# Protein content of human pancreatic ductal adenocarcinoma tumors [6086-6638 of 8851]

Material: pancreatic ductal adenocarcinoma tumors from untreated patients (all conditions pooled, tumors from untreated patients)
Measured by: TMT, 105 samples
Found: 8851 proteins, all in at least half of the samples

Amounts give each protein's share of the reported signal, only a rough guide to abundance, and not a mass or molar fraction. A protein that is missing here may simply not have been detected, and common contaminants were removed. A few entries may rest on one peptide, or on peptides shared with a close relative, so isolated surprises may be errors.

ACY1: 11 ppm; CARD6: 11 ppm; CEP192: 11 ppm; IL1RAP: 11 ppm; SMIM20: 11 ppm; CD40: 11 ppm; AMPH: 11 ppm; MBL2: 11 ppm; FAM3D: 11 ppm; IRAG2: 11 ppm; KDM3A: 11 ppm; MAP7D3: 11 ppm; TRMT61A: 11 ppm; SEMA4D: 11 ppm; KATNB1: 11 ppm; CCL5: 11 ppm; CHMP4C: 11 ppm; MB21D2: 11 ppm; FARS2: 11 ppm; HSDL1: 11 ppm; ZNHIT6: 11 ppm.
PIKFYVE: 11 ppm; RNF126: 11 ppm; LDLRAP1: 11 ppm; REXO4: 11 ppm; TYROBP: 11 ppm; MAEA: 11 ppm; SLC67A1: 11 ppm; HMGA2: 11 ppm; RBP7: 11 ppm; TAF6: 11 ppm; USF1: 11 ppm; VSNL1: 11 ppm; TPRN: 11 ppm; TOP3B: 11 ppm; RB1CC1: 11 ppm; TAF10: 11 ppm; NOS1: 11 ppm; SHROOM3: 11 ppm; MYO10: 11 ppm; C1orf50: 11 ppm; VPS72: 11 ppm.
PALM3: 11 ppm; REPS2: 11 ppm; PUS10: 11 ppm; INTS5: 11 ppm; SS18: 11 ppm; TSPAN14: 11 ppm; TSEN34: 11 ppm; USP25: 11 ppm; ATG13: 11 ppm; PRR15: 11 ppm; FBXO3: 11 ppm; FBXL18: 11 ppm; SPOUT1: 11 ppm; ALG11: 11 ppm; NOL9: 11 ppm; PLA2G15: 11 ppm; INTS10: 11 ppm; ODF2: 11 ppm; CHAC2: 11 ppm; UBL7: 11 ppm; PROSER2: 11 ppm.
NKTR: 11 ppm; APOF: 11 ppm; FUT3: 11 ppm; XAF1: 11 ppm; DYRK1A: 11 ppm; S100A1: 11 ppm; MAP3K4: 11 ppm; PIK3C2B: 11 ppm; PALD1: 11 ppm; CNDP1: 11 ppm; ARMC9: 11 ppm; BCL2L1: 11 ppm; ABRAXAS1: 11 ppm; MATN3: 11 ppm; LRRK2: 11 ppm; MRPL18: 11 ppm; SLC27A2: 11 ppm; CERCAM: 11 ppm; POLE3: 11 ppm; SELENOS: 11 ppm; ATRIP: 11 ppm.
RDH10: 11 ppm; PUM2: 11 ppm; PHAF1: 11 ppm; ABCA1: 11 ppm; ENTR1: 11 ppm; CRACR2A: 11 ppm; ANKIB1: 11 ppm; KXD1: 11 ppm; MASP1: 11 ppm; ATXN1: 11 ppm; RASGRF2: 11 ppm; NDC1: 11 ppm; CNOT6L: 11 ppm; RERE: 11 ppm; CHIT1: 11 ppm; GGCX: 11 ppm; KCTD10: 11 ppm; UBN1: 11 ppm; AIF1L: 11 ppm; GALNT6: 11 ppm; FCN2: 11 ppm.
GASK1B: 11 ppm; TBL1X: 11 ppm; SARS2: 11 ppm; CEMIP: 11 ppm; CLDN10: 11 ppm; SASH1: 11 ppm; AGPAT2: 11 ppm; TBC1D22B: 11 ppm; RARS2: 11 ppm; SLC12A4: 11 ppm; TSPAN6: 11 ppm; DENND1A: 11 ppm; ADGRG6: 11 ppm; CHCHD10: 11 ppm; RLIG1: 10 ppm; NAB2: 10 ppm; TARS3: 10 ppm; COLEC12: 10 ppm; NRF1: 10 ppm; ELP6: 10 ppm; AGMAT: 10 ppm.
UNG: 10 ppm; GHRL: 10 ppm; CFAP36: 10 ppm; DHRSX: 10 ppm; NOA1: 10 ppm; STX6: 10 ppm; ICAM2: 10 ppm; ZNF24: 10 ppm; CLIC5: 10 ppm; SEL1L3: 10 ppm; ZBTB7A: 10 ppm; HYCC1: 10 ppm; DNAJC21: 10 ppm; RASAL2: 10 ppm; DNAJB14: 10 ppm; WDR47: 10 ppm; LIG4: 10 ppm; PRR12: 10 ppm; PIK3CG: 10 ppm; ESAM: 10 ppm; EIF1AD: 10 ppm.
FBXO38: 10 ppm; RBM15B: 10 ppm; CYP7B1: 10 ppm; INTS8: 10 ppm; COX20: 10 ppm; LDB1: 10 ppm; IGHV2-70: 10 ppm; SETD2: 10 ppm; LPIN1: 10 ppm; FAM76B: 10 ppm; RBM45: 10 ppm; RAB33B: 10 ppm; KANK3: 10 ppm; CIAO2A: 10 ppm; KMT2D: 10 ppm; NLRP2: 10 ppm; GABARAPL1: 10 ppm; TTC19: 10 ppm; ADAMTSL1: 10 ppm; ENSG00000188403: 10 ppm; AFG1L: 10 ppm.
CCNT2: 10 ppm; MAP1LC3A: 10 ppm; PDRG1: 10 ppm; HEATR6: 10 ppm; FRMD6: 10 ppm; AOAH: 10 ppm; PSME4: 10 ppm; GALNT10: 10 ppm; NHEJ1: 10 ppm; PID1: 10 ppm; STAMBPL1: 10 ppm; CCDC8: 10 ppm; SLC15A4: 10 ppm; CGAS: 10 ppm; PEX5: 10 ppm; NDUFAF5: 10 ppm; NDUFAF8: 10 ppm; KMT2B: 10 ppm; ENDOG: 10 ppm; PLCD3: 10 ppm; DTX2: 10 ppm.
TEX2: 10 ppm; HIRIP3: 10 ppm; PKP1: 9.9 ppm; GMEB1: 9.9 ppm; SIGIRR: 9.9 ppm; TTC39A: 9.9 ppm; ATXN1L: 9.9 ppm; MED18: 9.9 ppm; TMEM9B: 9.9 ppm; CAMLG: 9.9 ppm; MCF2L: 9.9 ppm; KATNA1: 9.9 ppm; ATF2: 9.9 ppm; USP3: 9.9 ppm; TRMT2A: 9.9 ppm; ING1: 9.9 ppm; ZNF346: 9.9 ppm; BLTP1: 9.9 ppm; GPT2: 9.9 ppm; CDC42BPG: 9.9 ppm; NUDT15: 9.8 ppm.
RNASEH2C: 9.8 ppm; BCL7B: 9.8 ppm; PTPN7: 9.8 ppm; APC2: 9.8 ppm; ARNT: 9.8 ppm; THSD7A: 9.8 ppm; SAMD4A: 9.8 ppm; GSK3A: 9.8 ppm; FAM20B: 9.8 ppm; LPCAT4: 9.8 ppm; HES1: 9.8 ppm; COL6A6: 9.8 ppm; DMXL2: 9.8 ppm; MPDU1: 9.8 ppm; ANKRD27: 9.7 ppm; SGPP1: 9.7 ppm; CAMSAP3: 9.7 ppm; WDR4: 9.7 ppm; SUZ12: 9.7 ppm; R3HDM2: 9.7 ppm; PMS2: 9.7 ppm.
LPIN3: 9.7 ppm; MPLKIP: 9.7 ppm; MINDY3: 9.7 ppm; NT5C3B: 9.7 ppm; SLC35E1: 9.7 ppm; PSMG3: 9.7 ppm; MBLAC2: 9.7 ppm; ACP5: 9.7 ppm; OVCA2: 9.7 ppm; NDC80: 9.6 ppm; ABCD1: 9.6 ppm; MLXIP: 9.6 ppm; TYK2: 9.6 ppm; ADAMTS2: 9.6 ppm; TRNAU1AP: 9.6 ppm; ACY3: 9.6 ppm; TFPI: 9.6 ppm; PTPN4: 9.6 ppm; MPC2: 9.6 ppm; ARHGEF28: 9.6 ppm; ACAD10: 9.6 ppm.
WWOX: 9.6 ppm; CASZ1: 9.6 ppm; POLR3F: 9.6 ppm; GZMK: 9.5 ppm; SMPD1: 9.5 ppm; SRCIN1: 9.5 ppm; MRPS33: 9.5 ppm; REG3G: 9.5 ppm; DPM3: 9.5 ppm; MED23: 9.5 ppm; NDUFAF6: 9.5 ppm; BRAF: 9.5 ppm; DPH5: 9.5 ppm; LYVE1: 9.5 ppm; IGF1R: 9.5 ppm; MGA: 9.5 ppm; PTX3: 9.5 ppm; UXS1: 9.5 ppm; ENSG00000137700: 9.5 ppm; ZNF143: 9.5 ppm; TAF2: 9.5 ppm.
SOX4: 9.5 ppm; ITPKC: 9.5 ppm; NEFL: 9.5 ppm; USP6NL: 9.5 ppm; CDK18: 9.4 ppm; ADIPOQ: 9.4 ppm; BANP: 9.4 ppm; FOXRED1: 9.4 ppm; ZDHHC3: 9.4 ppm; ENSG00000225830: 9.4 ppm; MARCO: 9.4 ppm; TMEM68: 9.4 ppm; NUDT16L1: 9.4 ppm; SYP: 9.4 ppm; GLIPR1: 9.4 ppm; UNC93B1: 9.4 ppm; DAXX: 9.4 ppm; TNFAIP3: 9.4 ppm; GSKIP: 9.4 ppm; NOPCHAP1: 9.4 ppm; NFATC2IP: 9.3 ppm.
EPC1: 9.3 ppm; SAAL1: 9.3 ppm; NACC1: 9.3 ppm; GEMIN4: 9.3 ppm; TPBG: 9.3 ppm; FBLN7: 9.3 ppm; CDK5RAP2: 9.3 ppm; TSC22D3: 9.3 ppm; PLXNB1: 9.3 ppm; PROZ: 9.3 ppm; DCAF11: 9.3 ppm; MTMR3: 9.3 ppm; ANKRD50: 9.3 ppm; THEM4: 9.3 ppm; MRPL52: 9.2 ppm; BLTP2: 9.2 ppm; SNIP1: 9.2 ppm; ENSG00000255529: 9.2 ppm; FAM8A1: 9.2 ppm; DHPS: 9.2 ppm; CYTH3: 9.2 ppm.
APOC4: 9.2 ppm; ZBTB7B: 9.2 ppm; CHEK2: 9.2 ppm; FZD1: 9.2 ppm; RFT1: 9.2 ppm; IPO8: 9.2 ppm; IMP3: 9.2 ppm; C2orf88: 9.2 ppm; PIEZO1: 9.2 ppm; PLXND1: 9.2 ppm; ANKRD54: 9.2 ppm; DENND4B: 9.2 ppm; IGLV2-18: 9.1 ppm; CACUL1: 9.1 ppm; ZBTB20: 9.1 ppm; ALOX15: 9.1 ppm; EMCN: 9.1 ppm; SMOC1: 9.1 ppm; MTRES1: 9.1 ppm; PRSS8: 9.1 ppm; PPIP5K1: 9.1 ppm.
ATP1A2: 9.1 ppm; GPR180: 9.1 ppm; PTPN13: 9.1 ppm; KALRN: 9.1 ppm; JAG1: 9.1 ppm; SZT2: 9.1 ppm; MRM3: 9.1 ppm; KMT2A: 9.1 ppm; MKNK1: 9.1 ppm; IFT57: 9.1 ppm; MT1F: 9 ppm; RASIP1: 9 ppm; PYGM: 9 ppm; TASOR2: 9 ppm; KCTD3: 9 ppm; ANLN: 9 ppm; ACTA1: 9 ppm; PTPRA: 9 ppm; CARD8: 9 ppm; WWC3: 9 ppm; TFAP2E: 9 ppm.
IFT25: 9 ppm; EPB41L4B: 9 ppm; RXRB: 9 ppm; INIP: 9 ppm; POLR3E: 9 ppm; ARVCF: 9 ppm; FBXW11: 9 ppm; SPOCK2: 8.9 ppm; HIRA: 8.9 ppm; SAP30L: 8.9 ppm; RGS14: 8.9 ppm; SPECC1L: 8.9 ppm; ELN: 8.9 ppm; RASSF5: 8.9 ppm; SYF2: 8.8 ppm; GSTM5: 8.8 ppm; XIRP2: 8.8 ppm; ZFYVE26: 8.8 ppm; TRABD: 8.8 ppm; UGT2A3: 8.8 ppm; DIP2C: 8.8 ppm.
INPP5A: 8.8 ppm; ELF2: 8.8 ppm; CDH3: 8.8 ppm; CAMKK2: 8.8 ppm; CTSF: 8.8 ppm; GLMN: 8.8 ppm; PEX1: 8.8 ppm; POLR1G: 8.8 ppm; ASF1A: 8.8 ppm; TTC5: 8.8 ppm; KLHL11: 8.7 ppm; EPG5: 8.7 ppm; WDR89: 8.7 ppm; AP5Z1: 8.7 ppm; NDUFAF3: 8.7 ppm; KCTD9: 8.7 ppm; TMPRSS4: 8.7 ppm; CDR2L: 8.7 ppm; DPAGT1: 8.7 ppm; BET1: 8.6 ppm; ORC4: 8.6 ppm.
URB1: 8.6 ppm; LENG8: 8.6 ppm; CYTH4: 8.6 ppm; KDELR3: 8.6 ppm; RIN2: 8.6 ppm; SETD1A: 8.6 ppm; DCP2: 8.6 ppm; FBXO6: 8.6 ppm; KHDC4: 8.6 ppm; CHLSN: 8.6 ppm; MARVELD1: 8.6 ppm; PALS1: 8.6 ppm; CA12: 8.6 ppm; SIRPA: 8.6 ppm; MANBAL: 8.5 ppm; LOXL3: 8.5 ppm; KIF21B: 8.5 ppm; RPS6KB1: 8.5 ppm; TMEM131: 8.5 ppm; TCF4: 8.5 ppm; SUFU: 8.5 ppm.
TPST1: 8.5 ppm; EPHB3: 8.5 ppm; CD99L2: 8.5 ppm; KIF16B: 8.5 ppm; SMARCAL1: 8.4 ppm; TMBIM1: 8.4 ppm; PHF23: 8.4 ppm; DPH7: 8.4 ppm; KLHL22: 8.4 ppm; NVL: 8.4 ppm; RHBDD2: 8.4 ppm; SRGAP1: 8.4 ppm; POLE: 8.4 ppm; TXNRD3: 8.4 ppm; C5orf24: 8.4 ppm; ABCB1: 8.4 ppm; ATP8A1: 8.4 ppm; ATP13A3: 8.4 ppm; MBOAT2: 8.4 ppm; HCFC2: 8.4 ppm; COQ10B: 8.4 ppm.
IFT140: 8.4 ppm; TMCO4: 8.4 ppm; UBAC2: 8.3 ppm; ATPAF1: 8.3 ppm; WDR6: 8.3 ppm; ZCCHC3: 8.3 ppm; B4GAT1: 8.3 ppm; EPHB2: 8.3 ppm; ZFTRAF1: 8.3 ppm; ZSCAN18: 8.3 ppm; NR2F2: 8.3 ppm; ST3GAL5: 8.3 ppm; DPH2: 8.3 ppm; WDR45: 8.3 ppm; SRR: 8.3 ppm; PROCR: 8.3 ppm; GTF2H4: 8.3 ppm; GNB1L: 8.3 ppm; SMG5: 8.3 ppm; STEAP4: 8.3 ppm; GUF1: 8.3 ppm.
ING4: 8.3 ppm; FGL1: 8.2 ppm; KIF15: 8.2 ppm; SMAD5: 8.2 ppm; ZNF318: 8.2 ppm; ARAP3: 8.2 ppm; IGHV7-81: 8.2 ppm; TSPAN31: 8.2 ppm; TBC1D10A: 8.2 ppm; KMT2C: 8.2 ppm; TUBG1: 8.2 ppm; URM1: 8.2 ppm; YPEL5: 8.2 ppm; FBXO45: 8.2 ppm; RECQL5: 8.2 ppm; ST6GAL1: 8.2 ppm; FGF2: 8.2 ppm; SEMA3C: 8.2 ppm; SULT2B1: 8.1 ppm; KCTD5: 8.1 ppm; UHRF1: 8.1 ppm.
CTSO: 8.1 ppm; MTHFS: 8.1 ppm; MITF: 8.1 ppm; CCN3: 8.1 ppm; OSCP1: 8.1 ppm; ARSD: 8.1 ppm; THAP4: 8.1 ppm; UTP23: 8.1 ppm; IFT81: 8.1 ppm; FBXW9: 8.1 ppm; FASTKD5: 8.1 ppm; JMJD6: 8.1 ppm; BBS7: 8.1 ppm; CD177: 8.1 ppm; KDM5A: 8.1 ppm; TMEM41A: 8.1 ppm; TEFM: 8.1 ppm; WDR24: 8.1 ppm; BRMS1: 8.1 ppm; COQ8B: 8.1 ppm; DHX58: 8.1 ppm.
TUBGCP4: 8.1 ppm; NMRK1: 8.1 ppm; ATAD3B: 8 ppm; ING5: 8 ppm; NSUN4: 8 ppm; TMEM192: 8 ppm; URB2: 8 ppm; FLRT2: 8 ppm; OTULINL: 8 ppm; FASTKD2: 8 ppm; CDS1: 8 ppm; TDP2: 8 ppm; HSCB: 8 ppm; CD48: 8 ppm; FHIP2B: 8 ppm; SAA1: 8 ppm; ANAPC4: 8 ppm; ADH6: 7.9 ppm; MORF4L2: 7.9 ppm; WDSUB1: 7.9 ppm; GRHL2: 7.9 ppm.
POLR1F: 7.9 ppm; CLPTM1L: 7.9 ppm; TAF12: 7.9 ppm; DERL1: 7.9 ppm; IGLV7-46: 7.9 ppm; CSF1R: 7.9 ppm; SH3BP5L: 7.9 ppm; CEP135: 7.9 ppm; SP4: 7.9 ppm; KLHL36: 7.9 ppm; IGSF8: 7.9 ppm; GPN1: 7.9 ppm; NOM1: 7.9 ppm; RNF135: 7.9 ppm; PCK1: 7.9 ppm; MPDZ: 7.9 ppm; IGHV2-70D: 7.9 ppm; FBXO30: 7.9 ppm; ITPRIP: 7.9 ppm; SERGEF: 7.9 ppm; NANP: 7.9 ppm.
KDM5B: 7.9 ppm; ZNF703: 7.9 ppm; RBMX2: 7.9 ppm; EAPP: 7.9 ppm; GALNT12: 7.9 ppm; BAK1: 7.8 ppm; CCM2: 7.8 ppm.